# A8KAP3 cDNA FLJ78483, highly similar to Homo sapiens elongation factor Tu GTP binding domain containing 2 (EFTUD2), mRNA in Homo sapiens

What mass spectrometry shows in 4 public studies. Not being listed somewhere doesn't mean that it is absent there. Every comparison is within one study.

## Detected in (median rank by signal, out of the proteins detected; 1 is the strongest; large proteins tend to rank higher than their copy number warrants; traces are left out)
coronary artery smooth muscle cells  rank 1200 of 3600 (2 studies, 1100 to 1300)
hTERT-BJ-5ta fibroblasts  rank 1400 of 2300 (1 study)

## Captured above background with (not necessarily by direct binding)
anti-FLAG (FLAG-TCF7L1) pull-down vs IgG control, in chromatin immunoprecipitates from doxycycline-induced human H9-TCF7L1 embryonic stem cells: 6.9x (n=3)